**Mlc1 (Modulator of VRAC current 1) in Rattus norvegicus [D4ABB2]**

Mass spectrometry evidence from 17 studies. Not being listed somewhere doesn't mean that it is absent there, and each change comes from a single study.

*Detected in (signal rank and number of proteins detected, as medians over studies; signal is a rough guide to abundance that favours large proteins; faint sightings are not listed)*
- cerebellum molecular layer; rank 1300 of 5100 (1 study)
- cerebellar white matter; rank 1500 of 4900 (1 study)
- spinal dorsal horn; rank 1000 of 1700 (1 study)
- cerebral cortex; rank 1800 of 3900 (1 study)
- hippocampus; rank 2200 of 4800 (7 studies, 1700 to 5100)
- nucleus accumbens; rank 2700 of 5900 (2 studies, 2000 to 3400)
- brain; rank 2200 of 3900 (3 studies, 1600 to 2900)
- neocortex; rank 2100 of 3300 (1 study)
- trigeminal ganglion; rank 2800 of 4800 (1 study)
- medial amygdala; rank 2700 of 4500 (1 study)
- medial prefrontal cortex; rank 2800 of 4500 (1 study)
- frontal cortex; rank 3400 of 6700 (1 study)

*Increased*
- MCAO with 7 days reperfusion vs sham [right cerebral cortex of adult rats]: 2x (n=4)
- NHE6 knockout vs wild type [hippocampus of young (1.5-month-old) male rats]: 1.6x (n=7)
- NHE6 knockout vs wild type [hippocampus of 8.5-month-old male rats]: 2.3x (n=7)